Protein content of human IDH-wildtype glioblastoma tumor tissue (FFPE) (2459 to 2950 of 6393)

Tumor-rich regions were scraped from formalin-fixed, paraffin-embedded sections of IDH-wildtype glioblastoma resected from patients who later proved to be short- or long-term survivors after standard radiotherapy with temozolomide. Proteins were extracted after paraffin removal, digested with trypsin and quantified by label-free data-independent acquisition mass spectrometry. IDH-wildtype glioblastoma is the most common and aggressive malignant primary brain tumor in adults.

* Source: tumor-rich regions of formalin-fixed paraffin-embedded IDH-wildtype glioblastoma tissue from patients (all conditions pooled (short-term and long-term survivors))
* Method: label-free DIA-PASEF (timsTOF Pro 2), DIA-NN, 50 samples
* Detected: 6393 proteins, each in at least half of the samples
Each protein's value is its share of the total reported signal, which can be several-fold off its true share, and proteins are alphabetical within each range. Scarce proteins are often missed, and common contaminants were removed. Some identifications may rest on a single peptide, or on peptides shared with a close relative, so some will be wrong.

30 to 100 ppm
* AAAS [Q9NRG9]
* AAK1 [Q2M2I8]
* ABCF3 [Q9NUQ8]
* ABHD11 [Q8NFV4]
* ACADS [P16219]
* ACSL3 [O95573]
* ACSS3 [Q9H6R3]
* ADAM10 [O14672]
* ADAM9 [Q13443]
* ADCK5 [Q3MIX3]
* ADRBK1
* AFM [P43652]
* AGK [Q53H12]
* AIF1 [P55008]
* AIFM2 [Q9BRQ8]
* AIMP1 [Q12904]
* AKT1S1 [Q96B36]
* ALCAM [Q13740]
* AMDHD2 [Q9Y303]
* ANP32B [Q92688]
* ANP32E [Q9BTT0]
* AP3B1 [O00203]
* AP3S1 [Q92572]
* ARFGAP1 [Q8N6T3]
* ARHGAP4 [P98171]
* ARMC1 [Q9NVT9]
* ARVCF [O00192]
* ASCC2 [Q9H1I8]
* ASRGL1 [Q7L266]
* ATG9A [Q7Z3C6]
* ATP2B3 [Q16720]
* ATP6AP1 [Q15904]
* ATP6V1C1 [P21283]
* ATR [Q13535]
* B4GALT7 [Q9UBV7]
* BCLAF1 [Q9NYF8]
* BRI3BP [Q8WY22]
* BRK1 [Q8WUW1]
* BTF3 [P20290]
* C16orf58
* C19orf10
* C19orf66
* C1orf198 [Q9H425]
* C1S [P09871]
* C20orf27
* C4A [P0C0L4]
* C8orf82 [Q6P1X6]
* CAB39 [Q9Y376]
* CACNA2D1 [P54289]
* CBFB [Q13951]
* CCAR1 [Q8IX12]
* CCNK [O75909]
* CD59 [P13987]
* CD63 [P08962]
* CDC23 [Q9UJX2]
* CDC42EP1 [Q00587]
* CDH11 [P55287]
* CDH4 [P55283]
* CDK6 [Q00534]
* CFH [P08603]
* CFI [P05156]
* CHERP [Q8IWX8]
* CHTF8 [P0CG13]
* CISD1 [Q9NZ45]
* CLINT1 [Q14677]
* CLSTN1 [O94985]
* CLUH [O75153]
* CNIH4 [Q9P003]
* CNN2 [Q99439]
* CNPY3 [Q9BT09]
* COG1 [Q8WTW3]
* COL7A1 [Q02388]
* COLGALT2 [Q8IYK4]
* COMMD9 [Q9P000]
* COPS7A [Q9UBW8]
* CPNE4 [Q96A23]
* CPNE5 [Q9HCH3]
* CPOX [P36551]
* CPSF6 [Q16630]
* CRB2 [Q5IJ48]
* CSNK1A1 [P48729]
* CSNK1D [P48730]
* CTPS1 [P17812]
* CTPS2 [Q9NRF8]
* CUL1 [Q13616]
* CYBA [P13498]
* DCN [P07585]
* DCTD [P32321]
* DCTN6 [O00399]
* DCX [O43602]
* DDX18 [Q9NVP1]
* DDX21 [Q9NR30]
* DHRS7B [Q6IAN0]
* DLG1 [Q12959]
* DNAJB4 [Q9UDY4]
* DNAJB6 [O75190]
* DNAJC11 [Q9NVH1]
* DNAJC19 [Q96DA6]
* DNMT1 [P26358]
* DOCK4 [Q8N1I0]
* DOHH [Q9BU89]
* DPT [Q07507]
* DPY19L1 [Q2PZI1]
* DYSF [O75923]
* ECI2 [O75521]
* EFEMP1 [Q12805]
* EIF2B2 [P49770]
* ELMO2 [Q96JJ3]
* ENO3 [P13929]
* ENPEP [Q07075]
* ENY2 [Q9NPA8]
* EPN2 [O95208]
* EPS15 [P42566]
* ERLIN1 [O75477]
* ERMP1 [Q7Z2K6]
* EXOC3 [O60645]
* EXOC5 [O00471]
* EXOC6B [Q9Y2D4]
* EXOC7 [Q9UPT5]
* FADS2 [O95864]
* FAM169A [Q9Y6X4]
* FAM98A [Q8NCA5]
* FBXO22 [Q8NEZ5]
* FECH [P22830]
* FHAD1 [B1AJZ9]
* FHL3 [Q13643]
* FKBP15 [Q5T1M5]
* FKBP5 [Q13451]
* FKBP8 [Q14318]
* FLAD1 [Q8NFF5]
* FOXK1 [P85037]
* FRMD8 [Q9BZ67]
* FRYL [O94915]
* FTO [Q9C0B1]
* FUCA1 [P04066]
* FXYD1 [O00168]
* FYN [P06241]
* GABARAPL2 [P60520]
* GAK [O14976]
* GALC [P54803]
* GALE [Q14376]
* GFPT1 [Q06210]
* GGPS1 [O95749]
* GIT2 [Q14161]
* GLRX [P35754]
* GMFG [O60234]
* GNG4 [P50150]
* GNL3 [Q9BVP2]
* GOLGB1 [Q14789]
* GORASP2 [Q9H8Y8]
* GP1BA [P07359]
* GPNMB [Q14956]
* GRPEL1 [Q9HAV7]
* GSTZ1 [O43708]
* GTPBP4 [Q9BZE4]
* H2AFY2
* HAPLN2 [Q9GZV7]
* HDAC6 [Q9UBN7]
* HDHD3 [Q9BSH5]
* HEATR3 [Q7Z4Q2]
* HK3 [P52790]
* HPCAL1 [P37235]
* HRAS [P01112]
* HS1BP3 [Q53T59]
* HS2ST1 [Q7LGA3]
* HSPA13 [P48723]
* HSPA14 [Q0VDF9]
* HTATSF1 [O43719]
* HTRA1 [Q92743]
* HTT [P42858]
* ICT1
* IGF2R [P11717]
* IGFBP2 [P18065]
* IKBIP [Q70UQ0]
* IKBKAP
* IL1RAP [Q9NPH3]
* IL1RAPL1 [Q9NZN1]
* IL4I1 [Q96RQ9]
* IMPAD1
* INF2 [Q27J81]
* IRF2BPL [Q9H1B7]
* ISOC2 [Q96AB3]
* ITCH [Q96J02]
* ITGA2 [P17301]
* ITGB3 [P05106]
* ITGB5 [P18084]
* ITGB8 [P26012]
* ITM2C [Q9NQX7]
* ITPA [Q9BY32]
* ITPK1 [Q13572]
* KANK2 [Q63ZY3]
* KDELC2
* KIAA1609
* KIAA2013 [Q8IYS2]
* KIF16B [Q96L93]
* KPNA3 [O00505]
* KPNA4 [O00629]
* KRAS [P01116]
* LAMTOR2 [Q9Y2Q5]
* LARP7 [Q4G0J3]
* LCLAT1 [Q6UWP7]
* LCN2 [P80188]
* LGALS9 [O00182]
* LIMCH1 [Q9UPQ0]
* LIMS1 [P48059]
* LMCD1 [Q9NZU5]
* LMF2 [Q9BU23]
* LNPEP [Q9UIQ6]
* LPCAT2 [Q7L5N7]
* LRIG1 [Q96JA1]
* LRRC16A
* LRRC40 [Q9H9A6]
* LRRC4B [Q9NT99]
* LRRC57 [Q8N9N7]
* LRSAM1 [Q6UWE0]
* LSM12 [Q3MHD2]
* LYRM4 [Q9HD34]
* LZIC [Q8WZA0]
* MACROD1 [Q9BQ69]
* MAN2A1 [Q16706]
* MAP2K3 [P46734]
* MAP2K4 [P45985]
* MAPK14 [Q16539]
* MAPK8IP3 [Q9UPT6]
* MAPK9 [P45984]
* MAVS [Q7Z434]
* MCM4 [P33991]
* MCU [Q8NE86]
* ME1 [P48163]
* MECP2 [P51608]
* METTL26 [Q96S19]
* MFGE8 [Q08431]
* MFN2 [O95140]
* MGLL [Q99685]
* MIA3 [Q5JRA6]
* MINPP1 [Q9UNW1]
* MLH1 [P40692]
* MLLT4
* MOCS2
* MON2 [Q7Z3U7]
* MPDU1 [O75352]
* MPP2 [Q14168]
* MPRIP [Q6WCQ1]
* MRE11A
* MRI1 [Q9BV20]
* MRPL15 [Q9P015]
* MRPL17 [Q9NRX2]
* MRPL37 [Q9BZE1]
* MRPL50 [Q8N5N7]
* MRPL53 [Q96EL3]
* MRPS26 [Q9BYN8]
* MRPS36
* MSH6 [P52701]
* MSRA [Q9UJ68]
* MT-CO1 [P00395]
* MT-ND1 [P03886]
* MTG1 [Q9BT17]
* MTMR1 [Q13613]
* MTOR [P42345]
* MUT
* MVD [P53602]
* MYL9 [P24844]
* MYLK [Q15746]
* MYO1F [O00160]
* MYO9B [Q13459]
* NARFL
* NAT10 [Q9H0A0]
* NCBP1 [Q09161]
* NCK1 [P16333]
* NCK2 [O43639]
* NCOA5 [Q9HCD5]
* NDRG4 [Q9ULP0]
* NDUFB3 [O43676]
* NDUFC2 [O95298]
* NEDD4L [Q96PU5]
* NELFB [Q8WX92]
* NFIB [O00712]
* NFKB1 [P19838]
* NLN [Q9BYT8]
* NQO2 [P16083]
* NR1I3 [Q14994]
* NRK [Q7Z2Y5]
* NRP1 [O14786]
* NSUN2 [Q08J23]
* NT5C2 [P49902]
* NT5DC3 [Q86UY8]
* NUDCD1 [Q96RS6]
* NUDT16L1 [Q9BRJ7]
* NUDT19 [A8MXV4]
* NUP107 [P57740]
* NUP133 [Q8WUM0]
* NUP88 [Q99567]
* NUP98 [P52948]
* OLFML3 [Q9NRN5]
* OMG [P23515]
* OPA3 [Q9H6K4]
* OPLAH [O14841]
* OXR1 [Q8N573]
* P4HA1 [P13674]
* PAAF1 [Q9BRP4]
* PACS2 [Q86VP3]
* PACSIN1 [Q9BY11]
* PAF1 [Q8N7H5]
* PAK1 [Q13153]
* PANK4 [Q9NVE7]
* PARP12 [Q9H0J9]
* PARS2 [Q7L3T8]
* PCDH1 [Q08174]
* PCDHGC3 [Q9UN70]
* PDE6D [O43924]
* PDK1 [Q15118]
* PDLIM7 [Q9NR12]
* PDPR [Q8NCN5]
* PFDN4 [Q9NQP4]
* PGP [A6NDG6]
* PI4K2A [Q9BTU6]
* PIK3C2A [O00443]
* PIR [O00625]
* PKD1 [P98161]
* PKN2 [Q16513]
* PLCB3 [Q01970]
* PLEKHO2 [Q8TD55]
* PLLP [Q9Y342]
* PLXNA1 [Q9UIW2]
* PLXNB1 [O43157]
* PMPCA [Q10713]
* POLR2B [P30876]
* PPAP2B
* PPCS [Q9HAB8]
* PPFIBP1 [Q86W92]
* PPID [Q08752]
* PPIH [O43447]
* PPIL3 [Q9H2H8]
* PPM1B [O75688]
* PPP1R12C [Q9BZL4]
* PPP3CB [P16298]
* PPP4C [P60510]
* PPP6C [O00743]
* PPP6R1 [Q9UPN7]
* PPP6R3 [Q5H9R7]
* PRPF3 [O43395]
* PRPF40A [O75400]
* PRRC1 [Q96M27]
* PRUNE2 [Q8WUY3]
* PSMB10 [P40306]
* PSMD10 [O75832]
* PSME3 [P61289]
* PSMG1 [O95456]
* PTDSS1 [P48651]
* PTGDS [P41222]
* PTPMT1 [Q8WUK0]
* PTPN1 [P18031]
* PTPN6 [P29350]
* PTPRF [P10586]
* PTRF
* PTRHD1 [Q6GMV3]
* PVRL2
* PXN [P49023]
* RAB1A [P62820]
* RAB28 [P51157]
* RAB3A [P20336]
* RAB3GAP1 [Q15042]
* RABEP1 [Q15276]
* RALB [P11234]
* RALGAPB [Q86X10]
* RANBP3 [Q9H6Z4]
* RBM12B [Q8IXT5]
* RBM33 [Q96EV2]
* RBM8A [Q9Y5S9]
* RBMXL1 [Q96E39]
* RBP4 [P02753]
* RDH14 [Q9HBH5]
* RHOT2 [Q8IXI1]
* RMDN1 [Q96DB5]
* RPL28 [P46779]
* RPS27L [Q71UM5]
* RRAS [P10301]
* RRM2B [Q7LG56]
* RRP9 [O43818]
* RTCA [O00442]
* RUFY1 [Q96T51]
* S1PR1 [P21453]
* SAFB2 [Q14151]
* SBF1 [O95248]
* SCFD2 [Q8WU76]
* SCO1 [O75880]
* SCRN3 [Q0VDG4]
* SCYL2 [Q6P3W7]
* SDR39U1 [Q9NRG7]
* SDSL [Q96GA7]
* SEC23IP [Q9Y6Y8]
* SEC24D [O94855]
* SENP7 [Q9BQF6]
* SERPINB8 [P50452]
* SETD7 [Q8WTS6]
* SGPL1 [O95470]
* SH3BP1 [Q9Y3L3]
* SHMT1 [P34896]
* SHPK [Q9UHJ6]
* SIGMAR1 [Q99720]
* SKIV2L2
* SLC14A1 [Q13336]
* SLC20A2 [Q08357]
* SLC25A25 [Q6KCM7]
* SLC6A11 [P48066]
* SLC6A9 [P48067]
* SLC9A3R2
* SLK [Q9H2G2]
* SMARCA4 [P51532]
* SMARCC2 [Q8TAQ2]
* SNCA [P37840]
* SNW1 [Q13573]
* SNX9 [Q9Y5X1]
* SOD3 [P08294]
* SORL1 [Q92673]
* SPCS3 [P61009]
* SPECC1 [Q5M775]
* SQSTM1 [Q13501]
* SREK1 [Q8WXA9]
* SRGAP2 [O75044]
* SRPK2 [P78362]
* SRPR
* SSSCA1
* STAT2 [P52630]
* STAU1 [O95793]
* STRN4 [Q9NRL3]
* STX4 [Q12846]
* SUGT1 [Q9Y2Z0]
* SULF2 [Q8IWU5]
* TAOK1 [Q7L7X3]
* TAOK3 [Q9H2K8]
* TAX1BP3 [O14907]
* TBC1D17 [Q9HA65]
* TBC1D22A [Q8WUA7]
* TCIRG1 [Q13488]
* TEX10 [Q9NXF1]
* TFCP2 [Q12800]
* TIGAR [Q9NQ88]
* TIMP1 [P01033]
* TIPRL [O75663]
* TM7SF2 [O76062]
* TMEM11 [P17152]
* TMEM128 [Q5BJH2]
* TMEM68 [Q96MH6]
* TMOD1 [P28289]
* TMOD3 [Q9NYL9]
* TMTC3 [Q6ZXV5]
* TPP2 [P29144]
* TRADD [Q15628]
* TRAPPC5 [Q8IUR0]
* TRIM21 [P19474]
* TRMT112 [Q9UI30]
* TRMT5 [Q32P41]
* TTC7B [Q86TV6]
* TUBGCP2 [Q9BSJ2]
* U2SURP [O15042]
* UBE2L6 [O14933]
* UBE2O [Q9C0C9]
* UBE3C [Q15386]
* UBE4A [Q14139]
* UBE4B [O95155]
* UBLCP1 [Q8WVY7]
* UBQLN2 [Q9UHD9]
* UBXN7 [O94888]
* UNC119B [A6NIH7]
* UQCR10 [Q9UDW1]
* USE1 [Q9NZ43]
* USP11 [P51784]
* USP47 [Q96K76]
* VAMP5 [O95183]
* VASN [Q6EMK4]
* VGF [O15240]
* VPS25 [Q9BRG1]
* VPS33B [Q9H267]
* VPS39 [Q96JC1]
* VPS53 [Q5VIR6]
* WDFY3 [Q8IZQ1]
* WDR13 [Q9H1Z4]
* WDR36 [Q8NI36]
* WDR45B [Q5MNZ6]
* WDR61
* WDR81 [Q562E7]
* WDR86 [Q86TI4]
* WIBG
* WIPI2 [Q9Y4P8]
* YAP1 [P46937]
* ZBTB20 [Q9HC78]
* ZFR [Q96KR1]
* ZMPSTE24 [O75844]
* ZNF259
* ZNF512 [Q96ME7]
* ZRANB2 [O95218]